# Chlamydomonas reinhardtii ARG7 (Argininosuccinate lyase)

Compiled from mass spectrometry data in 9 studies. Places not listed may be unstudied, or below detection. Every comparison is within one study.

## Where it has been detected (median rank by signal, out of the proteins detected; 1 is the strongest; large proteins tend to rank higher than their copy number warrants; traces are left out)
cultured cells — no. 690 of 2800 (7 studies, 330 to 1300)

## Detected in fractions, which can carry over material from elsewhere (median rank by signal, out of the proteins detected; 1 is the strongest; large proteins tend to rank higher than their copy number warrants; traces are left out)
cultured cells, culture medium — no. 140 of 690 (1 study)
cultured cells, thylakoids — no. 640 of 2200 (1 study)